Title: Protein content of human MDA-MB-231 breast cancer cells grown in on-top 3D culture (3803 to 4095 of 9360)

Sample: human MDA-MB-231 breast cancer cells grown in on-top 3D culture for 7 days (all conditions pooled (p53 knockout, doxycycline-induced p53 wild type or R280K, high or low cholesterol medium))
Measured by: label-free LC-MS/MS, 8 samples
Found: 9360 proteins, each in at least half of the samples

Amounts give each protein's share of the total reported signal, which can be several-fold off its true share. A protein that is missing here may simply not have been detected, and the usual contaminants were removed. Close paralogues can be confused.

Rap guanine nucleotide exchange factor 6 (RAPGEF6): 22 ppm; Vacuolar fusion protein CCZ1 homolog B (CCZ1B): 22 ppm; Protein TANC2 (TANC2): 22 ppm; Transcription initiation factor TFIID subunit 2 (TAF2): 22 ppm; E3 ubiquitin-protein ligase AMFR (AMFR): 22 ppm; Centromere protein V (CENPV): 22 ppm; Mitochondrial potassium channel (CCDC51): 22 ppm; Transmembrane protein 41B (TMEM41B): 22 ppm; DNA-directed RNA polymerase III subunit RPC3 (POLR3C): 22 ppm; NADP-dependent malic enzyme, mitochondrial (ME3): 22 ppm; 52 kDa repressor of the inhibitor of the protein kinase (THAP12): 22 ppm; 2-iminobutanoate/2-iminopropanoate deaminase (RIDA): 22 ppm; Ankyrin repeat and LEM domain-containing protein 2 (ANKLE2): 22 ppm; Probable ATP-dependent RNA helicase DDX28 (DDX28): 22 ppm; YTH domain-containing protein 1 (YTHDC1): 21 ppm; Phospholipid-transporting ATPase IF (ATP11B): 21 ppm; Lariat debranching enzyme (DBR1): 21 ppm; 2'-5'-oligoadenylate synthase-like protein (OASL): 21 ppm; Small ribosomal subunit protein bS21m (MRPS21): 21 ppm; FAST kinase domain-containing protein 5, mitochondrial (FASTKD5): 21 ppm; BET1-like protein (BET1L): 21 ppm; Kinetochore protein Spc25 (SPC25): 21 ppm; Thioredoxin domain-containing protein 15 (TXNDC15): 21 ppm.
Nucleoporin p58/p45 (NUP58): 21 ppm; Histone deacetylase 8 (HDAC8): 21 ppm; Autophagy protein 5 (ATG5): 21 ppm; Serine incorporator 1 (SERINC1): 21 ppm; Calcium-binding and coiled-coil domain-containing protein 2 (CALCOCO2): 21 ppm; DNA-binding protein REPIN1 (REPIN1): 21 ppm; Ubiquitin-like modifier-activating enzyme 5 (UBA5): 21 ppm; Aurora kinase B (AURKB): 21 ppm; Polypyrimidine tract-binding protein 3 (PTBP3): 21 ppm; Mitochondrial import inner membrane translocase subunit Tim29 (TIMM29): 21 ppm; Alpha-actinin-2 (ACTN2): 21 ppm; Mesoderm induction early response protein 1 (MIER1): 21 ppm; Anaphase-promoting complex subunit 5 (ANAPC5): 21 ppm; DNA-directed RNA polymerase III subunit RPC5 (POLR3E): 21 ppm; Nuclear transcription factor Y subunit gamma (NFYC): 21 ppm; Mitochondrial pyruvate carrier 2 (MPC2): 21 ppm; Dynein light chain Tctex-type 3 (DYNLT3): 21 ppm; CAP-Gly domain-containing linker protein 2 (CLIP2): 21 ppm; TRPM8 channel-associated factor 1 (TCAF1): 21 ppm; DNA-directed RNA polymerase II subunit RPB7 (POLR2G): 21 ppm; Protein FRG1 (FRG1): 21 ppm; G-protein coupled receptor-associated protein LMBRD2 (LMBRD2): 21 ppm; Dual specificity tyrosine-phosphorylation-regulated kinase 1A (DYRK1A): 21 ppm.
RNA polymerase II subunit A C-terminal domain phosphatase (CTDP1): 21 ppm; Transcription initiation factor TFIID subunit 6 (TAF6): 21 ppm; Heat shock 70 kDa protein 14 (HSPA14): 21 ppm; Sperm-associated antigen 1 (SPAG1): 21 ppm; Pyridoxal phosphate homeostasis protein (PLPBP): 21 ppm; tRNA (guanine(6)-N(2))-methyltransferase THUMP3 (THUMPD3): 21 ppm; Stromal cell-derived factor 2 (SDF2): 21 ppm; Glutamine and serine-rich protein 1 (QSER1): 21 ppm; Pre-mRNA-splicing factor 18 (PRPF18): 21 ppm; Retinoic acid-induced protein 3 (GPRC5A): 21 ppm; DNA methyltransferase 1-associated protein 1 (DMAP1): 21 ppm; Soluble calcium-activated nucleotidase 1 (CANT1): 21 ppm; N-acetyltaurine hydrolase (PTER): 21 ppm; Retinoic acid-induced protein 1 (RAI1): 21 ppm; Ribosomal protein S6 kinase beta-1 (RPS6KB1): 21 ppm; Caspase recruitment domain-containing protein 19 (CARD19): 21 ppm; Rho GTPase-activating protein 21 (ARHGAP21): 21 ppm; Vacuolar protein sorting-associated protein 8 homolog (VPS8): 21 ppm; Leucine-rich repeat flightless-interacting protein 2 (LRRFIP2): 21 ppm; UBX domain-containing protein 6 (UBXN6): 21 ppm; Proline-rich AKT1 substrate 1 (AKT1S1): 21 ppm; PHD and RING finger domain-containing protein 1 (PHRF1): 21 ppm; Integrator complex subunit 6 (INTS6): 21 ppm.
Importin-8 (IPO8): 21 ppm; Striatin (STRN): 21 ppm; Splicing regulatory glutamine/lysine-rich protein 1 (SREK1): 21 ppm; Ubiquitin-like protein 4A (UBL4A): 21 ppm; Magnesium transporter MRS2 homolog, mitochondrial (MRS2): 21 ppm; Serine/threonine-protein phosphatase 2A 56 kDa regulatory subunit alpha isoform (PPP2R5A): 21 ppm; Serine/threonine-protein kinase SIK3 (SIK3): 21 ppm; WD repeat domain phosphoinositide-interacting protein 4 (WDR45): 21 ppm; N-acylethanolamine-hydrolyzing acid amidase (NAAA): 21 ppm; Syndetin (VPS50): 21 ppm; MOB-like protein phocein (MOB4): 21 ppm; Diphosphoinositol polyphosphate phosphohydrolase 1 (NUDT3): 21 ppm; DENN domain-containing protein 10 (DENND10): 21 ppm; Origin recognition complex subunit 2 (ORC2): 21 ppm; Protein O-glucosyltransferase 1 (POGLUT1): 21 ppm; Ubiquitin carboxyl-terminal hydrolase 9Y (USP9Y): 21 ppm; Transmembrane protein 161A (TMEM161A): 21 ppm; Protein deacetylase HDAC6 (HDAC6): 21 ppm; Cyclin-G-associated kinase (GAK): 21 ppm; A-kinase anchor protein 8 (AKAP8): 21 ppm; Phosphatidylinositol 5-phosphate 4-kinase type-2 gamma (PIP4K2C): 21 ppm; Transient receptor potential cation channel subfamily V member 4 (TRPV4): 21 ppm; Spermatogenesis-defective protein 39 homolog (VIPAS39): 21 ppm.
5'-AMP-activated protein kinase subunit gamma-2 (PRKAG2): 21 ppm; SUZ RNA-binding domain-containing (SZRD1): 21 ppm; Vacuolar protein sorting-associated protein 41 homolog (VPS41): 21 ppm; Protein strawberry notch homolog 1 (SBNO1): 21 ppm; Mapk-regulated corepressor-interacting protein 1 (MCRIP1): 21 ppm; Replication termination factor 2 (RTF2): 21 ppm; Pterin-4-alpha-carbinolamine dehydratase (PCBD1): 21 ppm; Ras-related protein Ral-B (RALB): 21 ppm; Centromere protein N (CENPN): 21 ppm; Geranylgeranyl transferase type-2 subunit beta (RABGGTB): 21 ppm; GRIP and coiled-coil domain-containing protein 1 (GCC1): 21 ppm; 3'-5' exoribonuclease 1 (ERI1): 20 ppm; Nuclear cap-binding protein subunit 3 (NCBP3): 20 ppm; Exosome complex component RRP46 (EXOSC5): 20 ppm; SH3 domain-binding protein 1 (SH3BP1): 20 ppm; Myotubularin (MTM1): 20 ppm; AP-1 complex subunit sigma-1A (AP1S1): 20 ppm; LIM and calponin homology domains-containing protein 1 (LIMCH1): 20 ppm; Phosducin-like protein 3 (PDCL3): 20 ppm; N-alpha-acetyltransferase 10 (NAA10): 20 ppm; Ribosomal oxygenase 2 (RIOX2): 20 ppm; Inhibitor of nuclear factor kappa-B kinase subunit beta (IKBKB): 20 ppm; Sentrin-specific protease 1 (SENP1): 20 ppm.
Breast cancer anti-estrogen resistance protein 1 (BCAR1): 20 ppm; Transmembrane protein 201 (TMEM201): 20 ppm; Kinesin-like protein KIF2C (KIF2C): 20 ppm; Protein WWC3 (WWC3): 20 ppm; GATOR2 complex protein MIOS (MIOS): 20 ppm; Acyl-coenzyme A thioesterase 8 (ACOT8): 20 ppm; Tudor and KH domain-containing protein (TDRKH): 20 ppm; Transcription elongation factor A protein 3 (TCEA3): 20 ppm; Interferon regulatory factor 3 (IRF3): 20 ppm; Mitochondrial outer membrane protein SLC25A46 (SLC25A46): 20 ppm; Arf-GAP domain and FG repeat-containing protein 1 (AGFG1): 20 ppm; Serine/threonine-protein kinase 4 (STK4): 20 ppm; Tumor necrosis factor receptor superfamily member 10A (TNFRSF10A): 20 ppm; Phosphatidylinositol 4-kinase type 2-beta (PI4K2B): 20 ppm; D-glucuronyl C5-epimerase (GLCE): 20 ppm; Rho-related BTB domain-containing protein 3 (RHOBTB3): 20 ppm; Transcription elongation factor, mitochondrial (TEFM): 20 ppm; Protein phosphatase 1A (PPM1A): 20 ppm; Profilin-2 (PFN2): 20 ppm; Protein phosphatase 1 regulatory subunit 12C (PPP1R12C): 20 ppm; Ribosomal RNA-processing protein 7 homolog A (RRP7A): 20 ppm; Mesothelin (MSLN): 20 ppm; Transmembrane protein 160 (TMEM160): 20 ppm.
Dual specificity protein kinase CLK3 (CLK3): 20 ppm; CXXC-type zinc finger protein 1 (CXXC1): 20 ppm; GA-binding protein alpha chain (GABPA): 20 ppm; Peroxisomal membrane protein PEX16 (PEX16): 20 ppm; Presenilin-associated rhomboid-like protein, mitochondrial (PARL): 20 ppm; Serine/threonine-protein kinase 32C (STK32C): 20 ppm; Phosphatidylinositol 3-kinase regulatory subunit beta (PIK3R2): 20 ppm; Septin-10 (SEPTIN10): 20 ppm; Chondroitin sulfate glucuronyltransferase (CHPF2): 20 ppm; Mortality factor 4-like protein 2 (MORF4L2): 20 ppm; Phospholipid-transporting ATPase IA (ATP8A1): 20 ppm; Calcium-independent phospholipase A2-gamma (PNPLA8): 20 ppm; Coiled-coil domain-containing protein 134 (CCDC134): 20 ppm; SWI/SNF-related matrix-associated actin-dependent regulator of chromatin subfamily A member 2 (SMARCA2): 20 ppm; Histone PARylation factor 1 (HPF1): 20 ppm; AN1-type zinc finger protein 1 (ZFAND1): 20 ppm; Nitric oxide synthase-interacting protein (NOSIP): 20 ppm; Probable cytosolic iron-sulfur protein assembly protein CIAO1 (CIAO1): 20 ppm; E3 ubiquitin-protein ligase UBR3 (UBR3): 20 ppm; M-phase phosphoprotein 8 (MPHOSPH8): 20 ppm; Iron-sulfur cluster assembly enzyme ISCU (ISCU): 20 ppm; Rho guanine nucleotide exchange factor 17 (ARHGEF17): 20 ppm; Ankyrin repeat and BTB/POZ domain-containing protein 2 (ABTB2): 20 ppm.
RAC-beta serine/threonine-protein kinase (AKT2): 20 ppm; Alpha-ketoglutarate dehydrogenase component 4 (KGD4): 20 ppm; Ras GTPase-activating protein nGAP (RASAL2): 20 ppm; UDP-glucose:glycoprotein glucosyltransferase 2 (UGGT2): 20 ppm; Serine/threonine-protein phosphatase 6 regulatory ankyrin repeat subunit A (ANKRD28): 20 ppm; Protein MEMO1 (MEMO1): 20 ppm; Ephrin type-A receptor 1 (EPHA1): 20 ppm; Actin filament-associated protein 1-like 2 (AFAP1L2): 20 ppm; Uncharacterized protein CXorf38 (CXorf38): 20 ppm; Pleckstrin homology domain-containing family A member 2 (PLEKHA2): 20 ppm; [Pyruvate dehydrogenase (acetyl-transferring)] kinase isozyme 3, mitochondrial (PDK3): 20 ppm; Sorting nexin-17 (SNX17): 20 ppm; Transmembrane protein 245 (TMEM245): 20 ppm; Integrator complex subunit 9 (INTS9): 20 ppm; Trafficking protein particle complex subunit 2-like protein (TRAPPC2L): 20 ppm; Cyclin-dependent kinase 12 (CDK12): 20 ppm; Beta-enolase (ENO3): 20 ppm; Collagen alpha-3(VI) chain (COL6A3): 20 ppm; Protein CUSTOS (CUSTOS): 20 ppm; Armadillo repeat-containing X-linked protein 1 (ARMCX1): 20 ppm; Polyunsaturated fatty acid 5-lipoxygenase (ALOX5): 20 ppm; BLOC-2 complex member HPS3 (HPS3): 20 ppm; Chromatin assembly factor 1 subunit B (CHAF1B): 20 ppm.
DNA-directed RNA polymerase, mitochondrial (POLRMT): 20 ppm; Mitochondrial tRNA-specific 2-thiouridylase 1 (TRMU): 20 ppm; RalA-binding protein 1 (RALBP1): 20 ppm; Prostaglandin reductase 2 (PTGR2): 20 ppm; Protein YIPF5 (YIPF5): 20 ppm; Arginine and glutamate-rich protein 1 (ARGLU1): 20 ppm; Vitamin K-dependent gamma-carboxylase (GGCX): 20 ppm; Ubiquitin-conjugating enzyme E2 Q1 (UBE2Q1): 20 ppm; Cyclin-dependent kinase 13 (CDK13): 20 ppm; Peptidyl-prolyl cis-trans isomerase FKBP14 (FKBP14): 19 ppm; Integrator complex assembly factor BRAT1 (BRAT1): 19 ppm; Deoxycytidine kinase (DCK): 19 ppm; Interferon regulatory factor 2-binding protein 1 (IRF2BP1): 19 ppm; WD repeat domain phosphoinositide-interacting protein 2 (WIPI2): 19 ppm; Brefeldin A-inhibited guanine nucleotide-exchange protein 1 (ARFGEF1): 19 ppm; G patch domain-containing protein 1 (GPATCH1): 19 ppm; Tyrosine-protein phosphatase non-receptor type 9 (PTPN9): 19 ppm; Ubiquitin-conjugating enzyme E2 A (UBE2A): 19 ppm; NmrA-like family domain-containing protein 1 (NMRAL1): 19 ppm; Transmembrane protein 131 (TMEM131): 19 ppm; Disabled homolog 2 (DAB2): 19 ppm; Cyclin-K (CCNK): 19 ppm; Poly(ADP-ribose) glycohydrolase (PARG): 19 ppm.
Small ribosomal subunit protein uS3m (MRPS24): 19 ppm; Glypican-6 (GPC6): 19 ppm; Prefoldin subunit 4 (PFDN4): 19 ppm; Protein FAM177A1 (FAM177A1): 19 ppm; NADH dehydrogenase [ubiquinone] 1 beta subcomplex subunit 7 (NDUFB7): 19 ppm; E3 ubiquitin-protein ligase RNF14 (RNF14): 19 ppm; Protein bicaudal C homolog 1 (BICC1): 19 ppm; Two pore channel protein 1 (TPCN1): 19 ppm; Surfeit locus protein 1 (SURF1): 19 ppm; Integrin-linked kinase-associated serine/threonine phosphatase 2C (ILKAP): 19 ppm; rRNA methyltransferase 1, mitochondrial (MRM1): 19 ppm; Diacylglycerol lipase-beta (DAGLB): 19 ppm; E3 ubiquitin-protein ligase makorin-2 (MKRN2): 19 ppm; Tumor necrosis factor receptor superfamily member 5 (CD40): 19 ppm; RNA polymerase I-specific transcription initiation factor RRN3 (RRN3): 19 ppm; Dimethyladenosine transferase 1, mitochondrial (TFB1M): 19 ppm; Tonsoku-like protein (TONSL): 19 ppm; LIM domain-containing protein 1 (LIMD1): 19 ppm; tRNA-splicing endonuclease subunit Sen34 (TSEN34): 19 ppm; Serine incorporator 3 (SERINC3): 19 ppm; Deoxynucleotidyltransferase terminal-interacting protein 1 (DNTTIP1): 19 ppm; Tetratricopeptide repeat protein 4 (TTC4): 19 ppm; Mediator of RNA polymerase II transcription subunit 20 (MED20): 19 ppm.
Microtubule cross-linking factor 2 (MTCL2): 19 ppm; Anaphase-promoting complex subunit 2 (ANAPC2): 19 ppm; Serine/threonine-protein kinase Nek7 (NEK7): 19 ppm; TBC1 domain family member 17 (TBC1D17): 19 ppm; Activating signal cointegrator 1 complex subunit 2 (ASCC2): 19 ppm; FERM, ARHGEF and pleckstrin domain-containing protein 2 (FARP2): 19 ppm; Mitochondrial import inner membrane translocase subunit TIM16 (PAM16): 19 ppm; Integrator complex subunit 2 (INTS2): 19 ppm; Syntaxin-10 (STX10): 19 ppm; Armadillo-like helical domain-containing protein 3 (ARMH3): 19 ppm; Glutamine synthetase (GLUL): 19 ppm; Pumilio homolog 2 (PUM2): 19 ppm; Tumor necrosis factor receptor superfamily member 10B (TNFRSF10B): 19 ppm; Glycosyltransferase 8 domain-containing protein 1 (GLT8D1): 19 ppm; Cytochrome c oxidase subunit 7A2-like, mitochondrial (COX7A2L): 19 ppm; 60S ribosomal export protein NMD3 (NMD3): 19 ppm; Transcription initiation factor IIB (GTF2B): 19 ppm; Lysophospholipid acyltransferase LPCAT4 (LPCAT4): 19 ppm; COMM domain-containing protein 4 (COMMD4): 19 ppm; Zinc finger protein 292 (ZNF292): 19 ppm; Histone-lysine N-methyltransferase SETD7 (SETD7): 19 ppm; Zinc finger FYVE domain-containing protein 16 (ZFYVE16): 19 ppm; Cytosolic iron-sulfur assembly component 2A (CIAO2A): 19 ppm.
Unconventional myosin-XIX (MYO19): 19 ppm; Gasdermin-D (GSDMD): 19 ppm; Protein LZIC (LZIC): 19 ppm; Alpha-ketoglutarate-dependent dioxygenase FTO (FTO): 19 ppm; Protein SAAL1 (SAAL1): 19 ppm; Conserved oligomeric Golgi complex subunit 2 (COG2): 19 ppm; Tissue-type plasminogen activator (PLAT): 19 ppm; Rho guanine nucleotide exchange factor 7 (ARHGEF7): 19 ppm; Actin filament-associated protein 1 (AFAP1): 19 ppm; Protein SPT2 homolog (SPTY2D1): 19 ppm; Selenocysteine-specific elongation factor (EEFSEC): 19 ppm; Reticulocalbin-2 (RCN2): 19 ppm; U4/U6.U5 small nuclear ribonucleoprotein 27 kDa protein (SNRNP27): 19 ppm; E3 ubiquitin-protein ligase listerin (LTN1): 19 ppm; Mitochondrial inner membrane m-AAA protease component paraplegin (SPG7): 19 ppm; Chromosome transmission fidelity protein 18 homolog (CHTF18): 19 ppm; Small ribosomal subunit protein mS38 (AURKAIP1): 19 ppm; Lys-63-specific deubiquitinase BRCC36 (BRCC3): 19 ppm; Protein phosphatase 1 regulatory subunit 21 (PPP1R21): 19 ppm; Carbohydrate sulfotransferase 14 (CHST14): 19 ppm; C2 domain-containing protein 5 (C2CD5): 19 ppm; PHD finger protein 1 (PHF1): 19 ppm; G-protein coupled receptor family C group 5 member C (GPRC5C): 19 ppm.
Leucine-rich repeat protein SHOC-2 (SHOC2): 19 ppm; Inactive hydroxysteroid dehydrogenase-like protein 1 (HSDL1): 19 ppm; Tissue factor pathway inhibitor (TFPI): 19 ppm; DNA topoisomerase I, mitochondrial (TOP1MT): 19 ppm; High mobility group protein HMGI-C (HMGA2): 19 ppm; Ribonuclease P protein subunit p29 (POP4): 19 ppm; Putative E3 ubiquitin-protein ligase UBR7 (UBR7): 19 ppm; Smad nuclear-interacting protein 1 (SNIP1): 19 ppm; Synaptojanin-2-binding protein (SYNJ2BP): 19 ppm; E3 ubiquitin-protein ligase ARIH2 (ARIH2): 18 ppm; RNA 3'-terminal phosphate cyclase-like protein (RCL1): 18 ppm; Phosphatidylinositol-3,5-bisphosphate 3-phosphatase MTMR14 (MTMR14): 18 ppm; Phosphatidylinositol 4,5-bisphosphate 3-kinase catalytic subunit alpha isoform (PIK3CA): 18 ppm; AT-rich interactive domain-containing protein 2 (ARID2): 18 ppm; Lysine-specific demethylase 5C (KDM5C): 18 ppm; Frizzled-6 (FZD6): 18 ppm; Branched-chain alpha-ketoacid dehydrogenase kinase (BCKDK): 18 ppm.